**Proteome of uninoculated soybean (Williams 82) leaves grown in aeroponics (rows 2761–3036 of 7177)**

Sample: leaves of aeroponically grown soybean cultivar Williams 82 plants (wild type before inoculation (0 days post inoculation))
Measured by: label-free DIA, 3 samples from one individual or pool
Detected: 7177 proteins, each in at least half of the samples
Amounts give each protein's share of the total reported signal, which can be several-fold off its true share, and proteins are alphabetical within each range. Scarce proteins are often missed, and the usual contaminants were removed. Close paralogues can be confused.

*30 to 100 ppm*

| gene or accession | protein |
| --- | --- |
| 100801599 | glucan endo-1,3-beta-D-glucosidase |
| A0A0R0G385 | Chlorophyll a-b binding protein, chloroplastic |
| A0A0R0H2V7 | Enoyl reductase (ER) domain-containing protein |
| A0A0R0HBT7 | FAS1 domain-containing protein |
| A0A0R0HMG3 | Low-density receptor-like protein |
| A0A0R0I3M6 | Dynein light chain |
| A0A0R0IZE9 | Calcineurin-like phosphoesterase domain-containing protein |
| A0A0R0JM36 | SUI1 domain-containing protein |
| A0A0R0K121 | Protein kinase domain-containing protein |
| A0A0R0K2F5 | MaoC-like domain-containing protein |
| A0A0R0K7N5 | Glycoside hydrolase family 31 N-terminal domain-containing protein |
| A0A0R0KPJ4 | CYRIA/CYRIB Rac1 binding domain-containing protein |
| A0A0R4J2N8 | Fe2OG dioxygenase domain-containing protein |
| A0A0R4J3R4 | DNA-directed RNA polymerase RpoA/D/Rpb3-type domain-containing protein |
| accD | Acetyl-coenzyme A carboxylase carboxyl transferase subunit beta, chloroplastic |
| ALDH12A3 | Aldehyde dehydrogenase domain-containing protein |
| ALDH3H4 | Aldehyde dehydrogenase |
| C6SVW8 | Uncharacterized protein |
| C6SWG3 | 40S ribosomal protein S15 |
| C6SXY3 | Glutaredoxin domain-containing protein |
| C6SZ12 | U6 snRNA-associated Sm-like protein LSm1 |
| C6SZI5 | Pollen Ole e 1 allergen and extensin family protein |
| C6TDF5 | Formate dehydrogenase, mitochondrial |
| C6TGR3 | Longin domain-containing protein |
| CYP97C10 | Protein LUTEIN DEFICIENT 5, chloroplastic |
| DGK3 | Diacylglycerol kinase |
| DGK7 | Diacylglycerol kinase |
| GLYMA_02G068900 | Xyloglucan endotransglucosylase/hydrolase |
| GLYMA_02G090800 | W2 domain-containing protein |
| GLYMA_02G156800 | Legume lectin domain-containing protein |
| GLYMA_02G203700 | Eukaryotic translation initiation factor 5A |
| GLYMA_02G208900 | Cytochrome c oxidase subunit |
| GLYMA_02G244400 | Protein kinase domain-containing protein |
| GLYMA_03G032100 | MSP domain-containing protein |
| GLYMA_03G110500 | glycine--tRNA ligase |
| GLYMA_03G246900 | EF-hand domain-containing protein |
| GLYMA_05G222900 | Aminopeptidase P N-terminal domain-containing protein |
| GLYMA_06G039900 | Thioredoxin domain-containing protein |
| GLYMA_06G159400 | Translation factor GUF1 homolog, mitochondrial |
| GLYMA_06G219900 | Uncharacterized protein |
| GLYMA_06G310200 | signal peptidase I |
| GLYMA_07G059600 | DUF2996 domain-containing protein |
| GLYMA_07G130200 | Uncharacterized protein |
| GLYMA_08G178200 | Uncharacterized protein |
| GLYMA_09G040800 | Bet v I/Major latex protein domain-containing protein |
| GLYMA_10G009700 | Coenzyme Q-binding protein COQ10 START domain-containing protein |
| GLYMA_10G156900 | phosphoribosylamine--glycine ligase |
| GLYMA_10G292900 | CN hydrolase domain-containing protein |
| GLYMA_11G207000 | Cysteine-rich receptor-like protein kinase 2 |
| GLYMA_12G134800 | Phytocyanin domain-containing protein |
| GLYMA_12G148200 | Protein kinase domain-containing protein |
| GLYMA_13G004600 | AP complex subunit sigma |
| GLYMA_13G048500 | Fe2OG dioxygenase domain-containing protein |
| GLYMA_13G349200 | Nucleosome assembly protein |
| GLYMA_14G005700 | NADP-dependent oxidoreductase domain-containing protein |
| GLYMA_14G023600 | Uncharacterized protein |
| GLYMA_14G118100 | Rhodanese domain-containing protein |
| GLYMA_14G187700 | hydroxyacylglutathione hydrolase |
| GLYMA_16G028900 | 4-hydroxy-tetrahydrodipicolinate reductase |
| GLYMA_16G115300 | ATP synthase subunit alpha, mitochondrial |
| GLYMA_16G130900 | Serine protease EDA2 |
| GLYMA_16G153900 | Superoxide dismutase |
| GLYMA_16G164900 | 5-formyltetrahydrofolate cyclo-ligase |
| GLYMA_17G045800 | Sucrose synthase |
| GLYMA_17G107900 | Uncharacterized protein |
| GLYMA_17G163700 | Protein kinase domain-containing protein |
| GLYMA_17G166200 | Protein kinase domain-containing protein |
| GLYMA_17G186900 | valine--tRNA ligase |
| GLYMA_17G223400 | Phytocyanin domain-containing protein |
| GLYMA_18G036300 | phosphoribosylformylglycinamidine synthase |
| GLYMA_18G113100 | Uncharacterized protein |
| GLYMA_18G187600 | NADP-dependent oxidoreductase domain-containing protein |
| GLYMA_19G177200 | GST N-terminal domain-containing protein |
| GLYMA_20G019600 | Glycine cleavage system H protein |
| GLYMA_20G150600 | Early light-induced protein |
| GLYMA_20G189500 | Dihydrolipoamide acetyltransferase component of pyruvate dehydrogenase complex |
| GSTU9 | glutathione transferase |
| I1JHN9 | nicotinate-nucleotide diphosphorylase (carboxylating) |
| I1JJE9 | Serine/threonine-protein phosphatase |
| I1JJU3 | Transmembrane protein |
| I1JUX8 | Malic enzyme |
| I1K3D9 | ENTH domain-containing protein |
| I1K551 | Ferrochelatase |
| I1KHN6 | Cyanobacterial aminoacyl-tRNA synthetase CAAD domain-containing protein |
| I1KTW4 | ALA-interacting subunit |
| I1L1U2 | Sucrose synthase |
| I1L3R0 | ABC transporter domain-containing protein |
| I1L5K0 | Ancestral coatomer element 1 Sec16/Sec31 domain-containing protein |
| I1L8M8 | UDP-glucuronate decarboxylase |
| I1LBV4 | Ubiquitin carboxyl-terminal hydrolase |
| I1LIG5 | ABC transporter E family member 2 |
| I1LNG1 | Alpha-galactosidase |
| I1LNJ6 | Ras-related protein Rab11A |
| I1LXQ1 | AMP-dependent synthetase/ligase domain-containing protein |
| K7M027 | CTLH domain-containing protein |
| KASII-A | beta-ketoacyl-[acyl-carrier-protein] synthase I |
| LOC100305741 | Large ribosomal subunit protein uL29c |
| LOC100306092 | Uncharacterized protein |
| LOC100306174 | 60S ribosomal protein L18a |
| LOC100306214 | C2 domain-containing protein |
| LOC100306479 | Bifunctional inhibitor/plant lipid transfer protein/seed storage helical domain-containing protein |
| LOC100306580 | Thioredoxin domain-containing protein |
| LOC100306603 | UMP-CMP kinase |
| LOC100306670 | Cystatin domain-containing protein |
| LOC100499779 | Embryo-specific protein ATS3B |
| LOC100500215 | Tubulin-specific chaperone A |
| LOC100500456 | Cytochrome c-553 |
| LOC100500489 | NADH dehydrogenase [ubiquinone] 1 alpha subcomplex subunit 12 |
| LOC100500530 | Mitochondrial import inner membrane translocase subunit |
| LOC100527009 | ATP synthase subunit b', chloroplastic |
| LOC100527097 | Bet v I/Major latex protein domain-containing protein |
| LOC100527785 | FeS cluster biogenesis domain-containing protein |
| LOC100775419 | Alpha-mannosidase |
| LOC100775540 | Plastidal glycolate/glycerate translocator 1, chloroplastic |
| LOC100776217 | Nuclear cap-binding protein subunit 2 |
| LOC100776274 | Glycosyltransferase |
| LOC100776333 | Uncharacterized protein |
| LOC100776634 | oligopeptidase A |
| LOC100776785 | MBD domain-containing protein |
| LOC100777309 | Carboxypeptidase |
| LOC100777651 | methylcrotonoyl-CoA carboxylase |
| LOC100777797 | Transmembrane protein 214-A |
| LOC100777802 | Myosin-17-like |
| LOC100777875 | Carotenoid cleavage dioxygenase 4 |
| LOC100778481 | Mitochondrial ATP synthase 6 kDa subunit |
| LOC100778665 | Intron-binding protein aquarius |
| LOC100779461 | Glucose-methanol-choline oxidoreductase N-terminal domain-containing protein |
| LOC100779549 | MPN domain-containing protein |
| LOC100779844 | Exocyst complex component Sec3 PIP2-binding N-terminal domain-containing protein |
| LOC100779966 | Prohibitin |
| LOC100779979 | Endoplasmic reticulum transmembrane protein |
| LOC100780156 | Ig-like domain-containing protein |
| LOC100780314 | tryptophan--tRNA ligase |
| LOC100780624 | HMA domain-containing protein |
| LOC100781026 | Suppressor of forked domain-containing protein |
| LOC100781448 | Beta-amylase |
| LOC100781568 | NADPH--cytochrome P450 reductase |
| LOC100781971 | Strictosidine synthase conserved region domain-containing protein |
| LOC100782579 | PCI domain-containing protein |
| LOC100783346 | eIF-2B GDP-GTP exchange factor subunit gamma |
| LOC100783725 | Uncharacterized protein |
| LOC100783948 | UDP-arabinopyranose mutase |
| LOC100785537 | Nitronate monooxygenase domain-containing protein |
| LOC100786888 | T-complex protein 1 subunit delta |
| LOC100787194 | tryptophan--tRNA ligase |
| LOC100787860 | L-arabinokinase |
| LOC100788053 | Enoyl reductase (ER) domain-containing protein |
| LOC100788151 | Protein kinase domain-containing protein |
| LOC100788622 | Insulin-degrading enzyme-like 1, peroxisomal |
| LOC100788937 | Glycosyltransferase |
| LOC100788955 | 2-isopropylmalate synthase |
| LOC100789053 | pyruvate decarboxylase |
| LOC100789631 | Uncharacterized protein |
| LOC100789734 | Protein kinase domain-containing protein |
| LOC100789988 | SEC7 domain-containing protein |
| LOC100790270 | Mitochondrial outer membrane protein porin 6 |
| LOC100790467 | EGF-like calcium-binding domain-containing protein |
| LOC100790622 | Fe2OG dioxygenase domain-containing protein |
| LOC100790707 | Uncharacterized protein |
| LOC100790764 | assimilatory sulfite reductase (ferredoxin) |
| LOC100790900 | anthranilate synthase |
| LOC100791269 | Nitroreductase domain-containing protein |
| LOC100791359 | Uncharacterized protein |
| LOC100791378 | GTP cyclohydrolase II |
| LOC100791527 | Protein transport protein SEC23 |
| LOC100791677 | Diaminopimelate decarboxylase |
| LOC100791933 | Aminotransferase class I/classII domain-containing protein |
| LOC100792563 | CN hydrolase domain-containing protein |
| LOC100792637 | RRM domain-containing protein |
| LOC100793701 | Ubiquitin thioesterase OTU |
| LOC100794604 | Chlorophyll a-b binding protein, chloroplastic |
| LOC100794702 | Uncharacterized protein |
| LOC100794966 | NAD(P)H-quinone oxidoreductase subunit M, chloroplastic |
| LOC100795240 | RRM domain-containing protein |
| LOC100795997 | AMP-activated protein kinase glycogen-binding domain-containing protein |
| LOC100796614 | ATP-dependent 6-phosphofructokinase |
| LOC100796816 | Kinesin motor domain-containing protein |
| LOC100797049 | Nardilysin-like |
| LOC100797121 | ABC transporter domain-containing protein |
| LOC100797426 | SHSP domain-containing protein |
| LOC100797476 | K Homology domain-containing protein |
| LOC100797553 | AB hydrolase-1 domain-containing protein |
| LOC100797626 | Lipoxygenase |
| LOC100797950 | Protein-lysine N-methyltransferase GLYMA_18G292800 |
| LOC100798090 | Uncharacterized protein |
| LOC100798125 | Importin subunit alpha |
| LOC100798713 | tryptophan--tRNA ligase |
| LOC100799053 | Pentacotripeptide-repeat region of PRORP domain-containing protein |
| LOC100799213 | NAD-dependent epimerase/dehydratase domain-containing protein |
| LOC100799747 | Pyruvate kinase |
| LOC100799922 | Protein TIME FOR COFFEE |
| LOC100800222 | Glycosyltransferase |
| LOC100800696 | Mitochondrial-processing peptidase subunit beta, mitochondrial |
| LOC100800772 | RCK N-terminal domain-containing protein |
| LOC100800792 | Peptidyl-prolyl cis-trans isomerase |
| LOC100800904 | ATP citrate synthase |
| LOC100801373 | RRM domain-containing protein |
| LOC100803170 | Ubiquitin thioesterase |
| LOC100803241 | NAD-dependent epimerase/dehydratase domain-containing protein |
| LOC100803493 | Apoptosis inhibitor 5 |
| LOC100803590 | PI-PLC Y-box domain-containing protein |
| LOC100803659 | non-specific serine/threonine protein kinase |
| LOC100803824 | AAA+ ATPase domain-containing protein |
| LOC100803981 | C3H1-type domain-containing protein |
| LOC100804524 | non-specific serine/threonine protein kinase |
| LOC100804985 | Lysosomal Pro-X carboxypeptidase |
| LOC100805487 | G-patch domain-containing protein |
| LOC100805927 | Peptidase A1 domain-containing protein |
| LOC100805943 | Acyl-activating enzyme 1, peroxisomal |
| LOC100806025 | ABC transporter domain-containing protein |
| LOC100806107 | Glucose-6-phosphate 1-dehydrogenase |
| LOC100806173 | AT-hook motif nuclear-localized protein |
| LOC100806381 | Serine protease EDA2 |
| LOC100806463 | Aromatic amino acid beta-eliminating lyase/threonine aldolase domain-containing protein |
| LOC100806480 | RRM domain-containing protein |
| LOC100806815 | Dolichyl-diphosphooligosaccharide--protein glycosyltransferase subunit 2 |
| LOC100806895 | Plastid lipid-associated protein/fibrillin conserved domain-containing protein |
| LOC100807088 | DUF642 domain-containing protein |
| LOC100807342 | Glyceraldehyde-3-phosphate dehydrogenase |
| LOC100807394 | AAA+ ATPase domain-containing protein |
| LOC100807894 | PP2A regulatory subunit TAP46 |
| LOC100807968 | Ferredoxin--NADP reductase, chloroplastic |
| LOC100808668 | Plastid lipid-associated protein/fibrillin conserved domain-containing protein |
| LOC100809147 | Tudor domain-containing protein |
| LOC100809258 | t-SNARE coiled-coil homology domain-containing protein |
| LOC100809519 | Uncharacterized protein |
| LOC100809770 | Palmitoyl-protein thioesterase 1 |
| LOC100809860 | Aminotransferase-like plant mobile domain-containing protein |
| LOC100809968 | HP domain-containing protein |
| LOC100810230 | cyanoalanine nitrilase |
| LOC100810496 | Carbonic anhydrase |
| LOC100810706 | Activator of Hsp90 ATPase AHSA1-like N-terminal domain-containing protein |
| LOC100811463 | alpha,alpha-trehalose-phosphate synthase (UDP-forming) |
| LOC100811550 | 3-hydroxyisobutyryl-CoA hydrolase |
| LOC100811673 | Uncharacterized protein |
| LOC100811722 | thiamine phosphate synthase |
| LOC100812544 | AB hydrolase-1 domain-containing protein |
| LOC100812790 | Fumarylacetoacetase |
| LOC100812823 | Fibronectin type III-like domain-containing protein |
| LOC100813077 | Protein TIC 100 |
| LOC100813135 | K Homology domain-containing protein |
| LOC100813222 | ubiquitinyl hydrolase 1 |
| LOC100813817 | Uncharacterized protein |
| LOC100814375 | MBD domain-containing protein |
| LOC100814825 | Hyaluronan/mRNA-binding protein domain-containing protein |
| LOC100815300 | glucan endo-1,3-beta-D-glucosidase |
| LOC100815384 | Carbohydrate-binding-like fold protein |
| LOC100815452 | RRM domain-containing protein |
| LOC100815708 | Peroxidase |
| LOC100816075 | Uncharacterized protein |
| LOC100816517 | Anion-transporting ATPase-like domain-containing protein |
| LOC100816697 | EF-hand domain-containing protein |
| LOC100816963 | 1,4-alpha-glucan branching enzyme |
| LOC100817294 | Uncharacterized protein |
| LOC100817513 | Ketoreductase domain-containing protein |
| LOC100817531 | Uncharacterized protein |
| LOC100818067 | 4-hydroxy-3-methylbut-2-enyl diphosphate reductase |
| LOC100818215 | Histone H2A |
| LOC100818422 | Serine-threonine kinase receptor-associated protein |
| LOC100818443 | phosphomevalonate kinase |
| LOC100819164 | GH18 domain-containing protein |
| LOC100819254 | Thioredoxin domain-containing protein |
| LOC100819858 | Mitochondrial import receptor subunit TOM20 |
| LOC100819937 | Peroxidase |
| LOC100820099 | Serine/threonine-protein phosphatase 5 |
| LOC100820294 | dynamin GTPase |
| LOC100820495 | ATP-dependent 6-phosphofructokinase |
| LOC100820541 | Uncharacterized protein |
| LOC106797124 | Short-chain dehydrogenase/reductase |
| LOC547898 | BURP domain-containing protein |
| LOC732594 | Abscisic stress ripening-like protein |
| MCCA | Methylcrotonoyl-CoA carboxylase subunit alpha, mitochondrial |
| P39657 | RuBisCO-associated protein |
| rps18 | Small ribosomal subunit protein bS18c |
| SNRK1.1 | non-specific serine/threonine protein kinase |
| ugt1 | Glucosyltransferase |